**Bordetella pertussis nagZ – Beta-hexosaminidase**

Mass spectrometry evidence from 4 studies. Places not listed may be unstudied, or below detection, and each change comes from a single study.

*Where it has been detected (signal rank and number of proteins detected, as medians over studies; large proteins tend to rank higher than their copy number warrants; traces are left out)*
• cultured cells | no. 760 of 1500 (3 studies, 620 to 880)

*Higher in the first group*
• hfq deletion vs wild type, both in iron-replete medium [Bordetella pertussis Tohama I cultured in Steiner-Scholte medium]: 3.8× (n=4)

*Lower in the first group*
• iron-depleted vs iron-replete medium, hfq mutant [Bordetella pertussis Tohama I cultured in Steiner-Scholte medium]: 1.6× (n=4)